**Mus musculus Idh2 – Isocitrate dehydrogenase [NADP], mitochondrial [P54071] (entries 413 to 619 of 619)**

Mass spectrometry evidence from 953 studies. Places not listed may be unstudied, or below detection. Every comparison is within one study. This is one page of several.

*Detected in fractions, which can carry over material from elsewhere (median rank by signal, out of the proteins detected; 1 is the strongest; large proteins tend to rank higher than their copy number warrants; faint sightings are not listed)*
  hippocampus, synaptosomes: rank 500 of 3900 (6 studies, 210 to 670)
  tail tendon, high salt/SDS extract: rank 270 of 1100 (1 study)
  brain, synaptoneurosomes: rank 530 of 4300 (1 study)
  RAW264.7 cells, extracellular vesicles: rank 250 of 930 (1 study)
  MIN6 cells, culture medium: rank 270 of 1100 (1 study)
  cerebral cortex, synaptic membranes: rank 280 of 1100 (1 study)
  brain, synaptic vesicles: rank 480 of 3100 (1 study)
  liver, extracellular vesicles: rank 320 of 1400 (1 study)
  retina, membranes: rank 580 of 4200 (1 study)
  RAW264.7 cells, phagosomes: rank 470 of 2800 (1 study)
  stem cells, chromatin: rank 670 of 4300 (1 study)
  prefrontal cortex, synaptic membranes: rank 570 of 3100 (1 study)
  Neuro-2a cells, soluble fraction: rank 370 of 1300 (1 study)
  spleen, integral membranes: rank 520 of 2200 (1 study)
  iKras PDAC cells, OOPS organic phase: rank 580 of 2600 (1 study)
  brain, membranes: rank 680 of 3700 (4 studies, 330 to 780)
  bone marrow-derived macrophages, phagosomes: rank 520 of 2100 (1 study)
  MH-S cells, extracellular vesicles: rank 760 of 4300 (1 study)
  skeletal muscle, insoluble fraction: rank 500 of 1800 (1 study)
  brain and spinal cord, myelin: rank 790 of 4400 (1 study)
  embryonic stem cells, nuclear extract: rank 750 of 3800 (1 study)
  striatum, synaptic membranes: rank 630 of 2700 (2 studies, 570 to 680)
  cortical neuron soma, soma: rank 930 of 5800 (1 study)
  striatum synaptosomes, synaptosomes: rank 620 of 2500 (1 study)
  gonadal white adipocytes, culture medium: rank 1100 of 6900 (1 study)
  SCLC cells, extracellular vesicles: rank 620 of 2300 (1 study)
  forebrain, integral membranes: rank 570 of 1900 (1 study)
  small intestinal epithelial cells, membranes: rank 1100 of 6400 (1 study)
  mesothelial cells, membranes: rank 1100 of 6000 (1 study)
  brain endothelial cells, extracellular vesicles: rank 1000 of 4900 (1 study)
  liver, nucleus: rank 760 of 2800 (1 study)
  hippocampus, synaptic membranes: rank 800 of 2900 (1 study)
  hippocampus, cytosol: rank 1300 of 7800 (1 study)
  embryonic stem cells, cytosol: rank 860 of 3300 (1 study)
  cerebellum, synaptic membranes: rank 820 of 3000 (1 study)
  bone marrow, cytoplasm: rank 1400 of 8000 (1 study)
  astrocytes, culture medium: rank 960 of 3400 (1 study)
  inferior colliculus, synaptosome-enriched P2 fraction: rank 1100 of 4700 (1 study)
  liver, post-nuclear supernatant: rank 1000 of 3800 (1 study)
  pluripotent stem cells, chromatin: rank 1400 of 5600 (1 study)
  cortical neuron neurites, neurites: rank 1300 of 4500 (1 study)
  cerebral cortex, cytosol: rank 2000 of 8200 (1 study)

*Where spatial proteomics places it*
  mitochondrion: cortical neurons, primary neurons, liver, E14TG2a cells, RAW264.7 cells

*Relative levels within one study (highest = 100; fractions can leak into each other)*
  heart mitochondria 100, kidney mitochondria 29, brown adipose tissue mitochondria 15, liver mitochondria 9
  blastocyst 100, morula 14
  right ventricle 100, left ventricle 99, right atrium 44, left atrium 41
  mesangial cells 100, podocytes 71, glomerular endothelial cells 48
  heart 100, kidney 45, lung 24, skeletal muscle 22, down to cerebellum 16
  kidney 100, lung 22, thymus 5, spleen 3
  blastocyst 100, morula 21, 4-cell embryo 9, 8-cell embryo 8, down to late 1-cell embryo 2
  skeletal muscle 100, muscle-tendon junction 91, tendon 26
  kidney 100, liver 28, brain 14
  heart 100, kidney 9, skeletal muscle 9, stomach 7, down to small intestine 1
  fractions of 4T1 cells: blebbisomes 100, 2800 g pellet 87, motile vesicles 43, large extracellular vesicles 19, down to small extracellular vesicles 3

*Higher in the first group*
  trametinib plus nintedanib (3 days) vs untreated, in secreted proteins in concentrated culture supernatant of mouse 9091 pancreatic cancer cells: 2.5x (n=3)
  trametinib plus nintedanib (7 days) vs untreated, in secreted proteins in concentrated culture supernatant of mouse 9091 pancreatic cancer cells: 5.3x (n=3)
  TLR9 ligand added vs none, in wild-type B cells stimulated with anti-IgM and anti-CD40, in splenic CD23+ B cells from mice, purified and stimulated in vitro: 2.4x (n=4)
  TLR9 ligand added vs none, in Rock1 knockout B cells stimulated with anti-IgM and anti-CD40, in splenic CD23+ B cells from mice, purified and stimulated in vitro: 2.6x (n=4)
  voluntary wheel running vs sedentary, male mice at ZT4, in biceps femoris muscle of young mice: 2.4x (n=3)
  voluntary wheel running vs sedentary, male mice at ZT16, in biceps femoris muscle of young mice: 1.6x (n=3)
  voluntary wheel running vs sedentary, female mice at ZT4, in biceps femoris muscle of young mice: 2.3x (n=3)
  voluntary wheel running vs sedentary, female mice at ZT16, in biceps femoris muscle of young mice: 2.5x (n=3)
  blastocyst vs full-grown oocyte, in blastocysts from C57BL/6J female x PWK/PhJ male mice, cultured in vitro from 8-cell embryos vs full-grown oocytes of C57BL/6J female mice: 240x (n=2)
  mTOR inhibitor (2 days) vs normal E4.5, in single pre-implantation mouse embryos: 1.7x (n=5)
  FOXO inhibitor vs none, both under mTOR inhibitor for 5 days, in single pre-implantation mouse embryos: 1.6x (n=4)
  high-fat diet vs normal chow diet, in interscapular brown adipose tissue of mice: 2x (n=4)
  12 weeks high-fat diet vs chow diet, in wild type, in brown adipose tissue of mice: 2.5x (n=4)
  lysolecithin lesion at 14 dpi vs no injection, in corpus callosum of mice: 1.7x (n=5)
  CYLD-deficient vs wild-type, day 3 of reprogramming, in mouse embryonic fibroblasts and early iPSC colonies during reprogramming with Yamanaka factors: 1.5x (n=3)
  CYLD-deficient vs wild-type, day 4 of reprogramming, in mouse embryonic fibroblasts and early iPSC colonies during reprogramming with Yamanaka factors: 1.9x (n=3)
  2i + LIF medium vs serum + LIF medium, in 46C mouse embryonic stem cells: 1.8x (n=2)
  Lsd1 knockout vs wild type, in mouse CCE embryonic stem cells: 1.6x (n=4)
  hypoxia (10% O2) 48 h vs normoxia, in mouse HL-1 cardiomyocyte cells: 1.5x (n=3)
  4 weeks vs 1 week of age, in kidney of C57BL/6J mice: 2.7x (n=10)
  AML1-ETO-driven vs MLL-AF9-driven leukemia, in leukemia stem cell-enriched GFP+Kit+ bone marrow cells from mice transplanted with LSK cells transduced with an oncogene: 1.7x (n=4)
  DEN-induced tumor vs saline-treated liver, in mitochondria isolated from liver of adult C3H/HeJ mice: 1.8x (n=8)
  NPLC0393 vs no NPLC0393, both with CCl4, in liver of male C57BL/6 mice: 1.3x (n=3)
  IMT vs vehicle, both on a chow diet, in liver tissue of adult male C57BL/6N mice on a chow diet: 1.6x (n=3)
  IMT vs vehicle, both on a high-fat diet, in liver tissue of adult male C57BL/6N mice on a high-fat diet: 1.8x (n=3)
  IMT vs vehicle, both on a chow diet, in ultrapure mitochondria isolated from liver of adult male C57BL/6N mice on a chow diet: 1.6x (n=3)
  IMT vs vehicle, both on a high-fat diet, in ultrapure mitochondria isolated from liver of adult male C57BL/6N mice on a high-fat diet: 1.9x (n=3)
  liver-specific Lonp1 knockout vs wild type, in liver of mice: 1.7x (n=3)
  long-acting glucagon analogue vs vehicle, chow diet, in liver of mice: 1.5x (n=4)
  4F mini-oocytes (day 21) vs in vivo fully grown oocytes, in oocyte-like cells (mini-oocytes) induced in culture from mouse embryonic stem cells vs fully grown oocytes collected from ovaries of mice: 3.3x (n=3)
  8F mini-oocytes (day 21) vs in vivo fully grown oocytes, in oocyte-like cells (mini-oocytes) induced in culture from mouse embryonic stem cells vs fully grown oocytes collected from ovaries of mice: 5.3x (n=3)
  morula vs 8-cell embryo, in mouse oocytes and preimplantation embryos: 2.3x (n=3)
  24 h 2D culture of primary hepatocytes vs whole liver, in primary hepatocytes isolated from liver of adult male C57BL/6NTac mice and 2D-cultured vs liver of adult male C57BL/6NTac mice: 2.5x (n=8)
  voluntary wheel running vs sedentary, female mice at ZT16, in quadriceps muscle of young mice: 1.8x (n=3)
  round spermatids vs late diplotene spermatocytes, in sorted male germ cells from mouse testis: 7.4x (n=3)
  cold (5 °C) vs thermoneutral (30 °C), 3 weeks, in subcutaneous white adipose tissue of male C57BL/6J mice: 1.5x (n=5)
  human aromatase overexpression (AROM+) vs wild type, in testis of 11-month-old male mice: 2.3x (n=3)
  Mov10l1 conditional knockout vs littermate control, in testes of adult mice: 1.7x (n=5)
  NHWD870 (4 mg/kg, 3 weeks) vs untreated, in testis of six-week-old male C57 mice: 1.4x (n=3)

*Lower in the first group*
  low-quality vs standard-quality feeder layer, medium at 6 h, in conditioned medium of lethally irradiated mouse 3T3-J2 fibroblast feeder cells: 13x (n=3)
  low-quality vs standard-quality feeder layer, medium at 16 h, in conditioned medium of lethally irradiated mouse 3T3-J2 fibroblast feeder cells: 5.5x (n=3)
  high-fat diet vs regular chow diet, 6 months, in aorta of Ldlr-deficient mice: 1.5x (n=4)
  LPS + IL-4 stimulation vs naive, in primary B cells from mouse lymph nodes, activated in culture: 1.7x (n=3)
  activated vs naive, in primary B cells from mouse lymph nodes: 1.6x (n=3)
  LPS and IL-4 (24 h) vs naive, in CD19+ B cells sorted from lymph nodes of adult C57BL/6 mice: 1.5x (n=3)
  anti-CD40 + IL-4 (40 h) vs naive, in B cells purified from lymph nodes of adult C57BL/6 mice: 1.9x (n=3)
  anti-IgM (40 h) vs naive, in B cells purified from lymph nodes of adult C57BL/6 mice: 1.8x (n=3)
  anti-IgM + anti-CD40 (40 h) vs naive, in B cells purified from lymph nodes of adult C57BL/6 mice: 1.8x (n=3)
  anti-IgM + anti-CD40 + IL-4 (40 h) vs naive, in B cells purified from lymph nodes of adult C57BL/6 mice: 1.8x (n=3)
  anti-IgM + IL-4 (40 h) vs naive, in B cells purified from lymph nodes of adult C57BL/6 mice: 2.2x (n=3)
  Compound 27 Elovl1 inhibitor (5 days) vs vehicle, in cytoplasmic fraction of bone marrow cells from INR leukemic mice co-cultured with bone marrow endothelial cells: 3.4x (n=3)
  leukemia with heterozygous mutant IL7R vs control pro/pre-B cells, in sorted CD45-intermediate B220-intermediate IgM-negative pro- and pre-B cell precursors from bone marrow of mice: 1.6x (n=3)
  cold (6 °C) for 7 days vs thermoneutrality (30 °C), in crude mitochondrial fraction from brown adipose tissue of adult mice: 1.9x (n=3)
  Cct8 knockout vs wild type, resting, in naive CD4 T cells sorted from lymph nodes of mice: 1.7x (n=3)
  CD3/CD28 stimulation for 48 h vs not stimulated, Foxk1 knockout, in CD8+ T cells from wild-type mice: 2.8x (n=4)
  wild-type C. rodentium-attached cells (6 dpi) vs uninfected, in EpCAM+ colonic epithelial cells sorted from distal colon of C57BL/6 mice: 1.6x (n=3)
  CRM12 C. rodentium-attached cells (6 dpi) vs uninfected, in EpCAM+ colonic epithelial cells sorted from distal colon of C57BL/6 mice: 1.3x (n=3)
  Usp30 knockout vs wild type, IL-2 maintained, in in vitro activated cytotoxic T lymphocytes from mouse, maintained in IL-2: 2.6x (n=4)
  Usp30 knockout vs wild type, both restimulated with anti-CD3 for 4.5 h, in in vitro activated cytotoxic T lymphocytes from mouse, maintained in IL-2: 2.5x (n=4)
  Usp30 knockout vs wild type, both restimulated with anti-CD3 for 4.5 h plus cycloheximide, in in vitro activated cytotoxic T lymphocytes from mouse, maintained in IL-2: 2.7x (n=4)
  48 h of epiblast-like cell induction vs untreated, in mouse embryonic stem cells (E14TG2a) differentiated towards epiblast-like cells: 2.9x (n=4)
  72 h of epiblast-like cell induction vs untreated, in mouse embryonic stem cells (E14TG2a) differentiated towards epiblast-like cells: 3.4x (n=4)
  serum/LIF steady state vs 2iL ground state, in mouse E14Tg2a embryonic stem cells: 2.6x (n=3)
  epiblast-like stem cells (72 h) vs 2iL ground state, in mouse E14Tg2a embryonic stem cells: 2.5x (n=3)
  2iL to serum/LIF for 3 days vs 2iL, in mouse E14Tg2a embryonic stem cells: 2.4x (n=3)
  2iL to serum/LIF for 7 days vs 2iL, in mouse E14Tg2a embryonic stem cells: 2.7x (n=3)
  XO vs XX wild type, in female 1.8 XX mouse embryonic stem cells: 2.3x (n=6)
  Klhl13 and Dusp9 heterozygous deletion vs XX wild type, in female 1.8 XX mouse embryonic stem cells: 1.7x (n=6)
  wild-type LSD1 rescue vs Lsd1 knockout, in mouse CCE embryonic stem cells: 1.5x (n=4)
  catalytic-mutant LSD1 (A540E/K662A) rescue vs Lsd1 knockout, in mouse CCE embryonic stem cells: 1.4x (n=4)
  epiblast-like cells (48 h differentiation) vs naive embryonic stem cells, both wild type, in epiblast-like cells differentiated for 48 h from mouse J1 embryonic stem cells vs naive mouse J1 embryonic stem cells cultured in 2i/LIF: 3.2x (n=3)
  8 weeks high-fat diet vs 8 weeks regular chow, in epididymal visceral white adipose tissue of mice: 2.2x (n=5)
  4 weeks high-fat diet then 4 weeks chow vs 8 weeks regular chow, in epididymal visceral white adipose tissue of mice: 2.1x (n=5)
  48 h vs 0 h, in mouse embryonic stem cell-derived gastruloids: 1.7x (n=3)
  72 h vs 0 h, in mouse embryonic stem cell-derived gastruloids: 3x (n=3)
  96 h vs 0 h, in mouse embryonic stem cell-derived gastruloids: 2.2x (n=3)
  Mterf4 knockout vs control, in Percoll-purified mitochondria from hearts of mice: 1.6x (n=4)
  day 4 neutrophils vs day 0 progenitors, control cells, in neutrophils differentiated from mouse Hoxb8 cells for 4 days vs mouse Hoxb8 cell-derived progenitors, before differentiation: 1.6x (n=3)
  Kras G12D induction (doxycycline 24 h) vs uninduced, in RNA-crosslinked protein interface fraction (OOPS) of mouse iKras pancreatic ductal adenocarcinoma cells: 1.8x (n=6)
  Pam3CSK4 (100 ng/mL, 6 h) vs untreated, in immortalized bone-marrow-derived macrophages from mice: 1.8x (n=3)
  extracellular Kdo2-lipid A (1 ng/mL, 24 h) vs untreated, in immortalized bone-marrow-derived macrophages from mice: 1.6x (n=3)
  Pam3CSK4 priming then transfected Kdo2-lipid A vs untreated, in immortalized bone-marrow-derived macrophages from mice: 1.9x (n=3)
  Pam3CSK4 priming then transfected lipid IVa vs untreated, in immortalized bone-marrow-derived macrophages from mice: 3.3x (n=3)
  wild-type Citrobacter rodentium infection vs uninfected, in intestinal epithelial cells isolated from the colon of mice: 1.4x (n=2)
  4-OHT-induced Cdk8 deletion (Cdk8/19 knockout) vs ethanol vehicle, in small intestinal organoids from VillinCreER T2 Cdk8 flox/flox Cdk19 knockout mice: 1.5x (n=3)
  unilateral ureteral obstruction vs sham operation, in kidney of adult mice: 3.7x (n=5)
  SEKI melanoma xenograft cachexia vs tumour-free controls, females, in liver of BALB/c nude mice: 1.6x (n=2)
  HPRT1 DsiRNA lipid nanoparticles vs no lipid nanoparticles, wild type, in liver of mice: 1.6x (n=3)
  high-fat diet vs normal chow diet, in liver of adult male C57BL/6J mice: 1.6x (n=2)
  hepatocyte Tsc1 knockout with RagA GTP vs wild type, in livers of adult female mice after 24 h fasting: 1.4x (n=4)
  bleomycin-induced fibrosis at day 28 vs healthy day 0, in lung tissue of mice: 1.5x (n=4)
  bleomycin (21 days) vs PBS, in wild type, in lung of adult C57BL/6J mice: 1.4x (n=3)
  IL-4 vs untreated, in cultured primary mouse mast cells: 1.5x (n=4)
  IgE and IL-4 vs untreated, in cultured primary mouse mast cells: 1.5x (n=4)
  day 21 vs day 7 of osteogenic differentiation, in matrix vesicles isolated from extracellular matrix of MC3T3-E1 mouse osteoblast cultures: 1.7x (n=3)
  APP NL-G-F knock-in vs wild type, 12 months old, in CD11b-positive microglia isolated from cerebrum of mice: 2x (n=3)
  24 h activation with anti-CD3/CD28 vs resting, young mice, in naive CD4+ T cells purified from spleens of mice: 2.2x (n=3)
  P0 vs E17, in neocortex lysate of CD-1 mice: 1.6x (n=3)
  valinomycin vs vehicle, in mouse NIH-3T3 fibroblasts: 2.2x (n=3)
  postnatal day 5 vs day 2, in oocytes isolated from mouse ovaries: 3.5x (n=6)
  Pkp2 conditional knockout vs control, in right ventricle of mice: 1.6x (n=5)
  high-fat diet, L-NAME and chronic hypoxia vs standard chow diet, in right ventricle of adult mice: 1.5x (n=4)
  chronic hypoxia vs standard chow diet (normoxia), in right ventricle of adult mice: 1.7x (n=4)
  homozygous R349P desmin knock-in vs wild type, type I fibers, in laser-microdissected type I fibers of soleus and tibialis anterior muscle from mice: 1.8x (n=3)
  zygotene vs leptotene spermatocytes, in sorted male germ cells from mouse testis: 2.4x (n=3)
  activated (CD11a-positive) vs control (CD11a-negative) CD4+ T cells, in wild-type mice, in flow-sorted splenic CD4+ T cells from Plasmodium chabaudi-infected mice at day 6 of infection: 5.6x (n=3)
  activated (CD11a-positive) vs control (CD11a-negative) CD4+ T cells, in P2rx7 knockout mice, in flow-sorted splenic CD4+ T cells from Plasmodium chabaudi-infected mice at day 6 of infection: 5.5x (n=3)
  smooth muscle-specific LRP1 knockout vs wild type, in superior mesenteric artery of 14-week-old mice: 3.5x (n=4)

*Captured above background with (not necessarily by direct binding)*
  Twinkle-APEX2 vs empty vector, in APEX2 proximity-labelling streptavidin pull-downs from mouse C2C12 myoblasts: 3.5x (n=3)
  Twinkle-K320E-APEX2 vs empty vector, in APEX2 proximity-labelling streptavidin pull-downs from mouse C2C12 myoblasts: 2.8x (n=3)
  Myc-BirA*-TRIM9 deltaRING pull-down vs Myc-BirA* alone, in streptavidin pull-downs of biotinylated proteins from cultured mouse embryonic cortical neurons: 2x (n=2)
  Myc-BirA*-TRIM67 deltaRING pull-down vs Myc-BirA* alone, in streptavidin pull-downs of biotinylated proteins from cultured mouse embryonic cortical neurons: 2.5x (n=2)
  BioID2-CLUH vs GFP-BioID2, in streptavidin pull-downs of biotinylated proteins from embryoid bodies derived from mouse E14 embryonic stem cells: quantified only in EB BioID2-CLUH (n=3)
  SSBP1 antibody vs PABPC1 antibody, in antibody-guided proximity-labeling pull-downs from mouse RAW264.7 macrophage cells: 3.4x (n=3)
  B2 SINE 5' fragment RNA pull-down vs biotin-only pull-down, in sciatic nerve axoplasm of mice, pulled down with biotinylated RNA: 3x (n=3)
  B2 SINE 3' fragment RNA pull-down vs biotin-only pull-down, in sciatic nerve axoplasm of mice, pulled down with biotinylated RNA: 2.6x (n=3)

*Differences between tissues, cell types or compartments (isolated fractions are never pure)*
  big EVs vs small EVs, in Mus musculus 4T1 cells: 25x higher (n=3)
  MoVes vs small EVs, in extracellular vesicles from mouse 4T1 breast cancer cells: 17x higher (n=3)
  MoVes vs large EVs, in extracellular vesicles from mouse 4T1 breast cancer cells: 2x higher (n=3)
  brain capillary fraction vs whole brain lysate, in Mus musculus: 3x higher (n=4)
  isolated brain endothelial cells vs full brain tissue, in Mus musculus: 3.3x higher (n=4)
  GFP-positive interneurons vs GFP-negative cells, both from sham mice, in Mus musculus: 2.3x lower (n=6)
  GFP-positive interneurons vs GFP-negative cells, both sham, in Mus musculus: 2.5x lower (n=6)
  dentate gyrus granule cells vs CA pyramidal cells, in Mus musculus: 1.6x higher (n=2)
  heart vs brown adipose tissue, in Mus musculus mitochondria: 7.2x higher (n=5)
  heart vs skeletal muscle mitochondria, fed, in Mus musculus mitochondria: 3.8x higher (n=5)
  heart vs skeletal muscle, in Mus musculus: 4.4x higher (n=4)
  kidney vs liver, in Mus musculus mitochondria: 3.2x higher (n=5)
  kidney vs brain, in Mus musculus: 4.2x higher (n=2)
  kidney vs brain, in Mus musculus: 7.2x higher (n=2)
  kidney vs liver, ZT4, in Mus musculus nuclear extract: 2x higher (n=3)
  kidney vs liver, ZT7, in Mus musculus nuclear extract: 3.8x higher (n=3)
  kidney vs liver, ZT10, in Mus musculus nuclear extract: 2.2x higher (n=3)
  abscess vs cortex, 4 days post infection, in Mus musculus: 2.3x lower (n=3)
  left atrium vs left ventricle, in heart tissue of mice: 2.4x lower (n=3)
  liver vs heart, in Mus musculus mitochondria: 11x lower (n=5)
  liver vs kidney, in Mus musculus: 2.1x lower (n=4)
  pericentric heterochromatin vs whole nuclei, liver, in Mus musculus liver: 34x lower (n=3)
  liver vs brain, in Mus musculus: 2x higher (n=2)
  lung vs kidney, in Mus musculus: 5.4x lower (n=3)
  lung vs liver, ZT10, in Mus musculus nuclear extract: 1.8x lower (n=3)
  mesangial cells vs endothelial cells, in Mus musculus: 2.1x higher (n=5)
  sorted mast cells vs total peritoneal exudate cells, in Mus musculus: 1.7x higher (n=6)
  right atrium vs right ventricle, in heart tissue of mice: 2.3x lower (n=3)
  type IIb vs type I fibers, in myosin-heavy-chain-immunolabeled, laser-microdissected skeletal muscle fibers from soleus and tibialis anterior of wild-type mice: 10x lower (n=15)
  type IIx vs type I fibers, in myosin-heavy-chain-immunolabeled, laser-microdissected skeletal muscle fibers from soleus and tibialis anterior of wild-type mice: 5.9x lower (n=13)
  type IIx vs type IIb fibers, in myosin-heavy-chain-immunolabeled, laser-microdissected skeletal muscle fibers from soleus and tibialis anterior of wild-type mice: 2.1x higher (n=13)
  TIS vs parental cell lysate, in Mus musculus T-cell blasts: 6.9x lower (n=3)
  exosomes vs parental cell lysate, in Mus musculus T-cell blasts: 22x lower (n=3)
  TIS vs parental cell lysate, in Mus musculus T-cell blasts: 13x lower (n=3)
  CD8+ vs CD4+ T-cell blast lysate, in Mus musculus T-cell blasts: 1.9x lower (n=3)
  tendon vs central muscle, in soleus muscle of mice, dissected into parts: 3.8x lower (n=4)
  tendon vs muscle-tendon junction, in soleus muscle of mice, dissected into parts: 3.6x lower (n=4)